PNPLA3 1-acylglycerol-3-phosphate O-acyltransferase PNPLA3 in Homo sapiens [Q9NST1]

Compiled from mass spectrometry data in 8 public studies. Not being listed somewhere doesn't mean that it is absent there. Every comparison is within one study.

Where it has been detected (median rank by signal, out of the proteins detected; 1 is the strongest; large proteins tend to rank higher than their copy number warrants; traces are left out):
- D283 Med cells — rank 5300 of 9600 (1 study)
- Huh7 cells — rank 7300 of 11000 (1 study)

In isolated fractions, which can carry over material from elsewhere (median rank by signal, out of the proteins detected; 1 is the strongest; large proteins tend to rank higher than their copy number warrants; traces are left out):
- THP-1 macrophages, lipid droplets — rank 310 of 1600 (1 study)

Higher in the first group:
- day 4 of differentiation vs day 0 iPSCs [human Ff-I01 iPSCs differentiated into hepatocyte-like cells in 2D culture]: 4.6-fold (n=2)
- day 7 of differentiation vs day 0 iPSCs [human Ff-I01 iPSCs differentiated into hepatocyte-like cells in 2D culture]: 3-fold (n=3)
- day 9 of differentiation vs day 0 iPSCs [human Ff-I01 iPSCs differentiated into hepatocyte-like cells in 2D culture]: 6.8-fold (n=3)
- day 11 of differentiation vs day 0 iPSCs [human Ff-I01 iPSCs differentiated into hepatocyte-like cells in 2D culture]: 17-fold (n=3); this study has 3 more such comparisons

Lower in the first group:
- 10 µM TBBPA vs DMSO (8 days) [in vitro differentiated human SGBS adipocytes]: quantified only in DMSO 8 days (n=4)
- 10 µM TCBPA vs DMSO (8 days) [in vitro differentiated human SGBS adipocytes]: 2.5-fold (n=4)

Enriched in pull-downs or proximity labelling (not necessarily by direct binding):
- 673A-MA probe pull-down vs DMSO no-probe control [streptavidin pull-downs from human cells with doxycycline-induced NRAS Q61R expression after 14 days of senescence induction]: quantified only in 673A-MA probe (n=4)
- HILPDA-TurboID pull-down vs NES-TurboID pull-down [streptavidin pull-downs from human RCC4 clear cell renal carcinoma cells expressing TurboID fusions]: quantified only in HILPDA bait (n=2)

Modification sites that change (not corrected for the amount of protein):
- T326 and/or S329 phosphorylation (Q9NST1): SCF (30 min) vs untreated [human skin-derived mast cells cultured from skin]: quantified only in SCF 30 min (n=3)
- T326 and/or S329 phosphorylation (Q9NST1): SCF (30 min) vs untreated [human skin-derived mast cells cultured from foreskin tissue]: quantified only in SCF 30 min (n=3)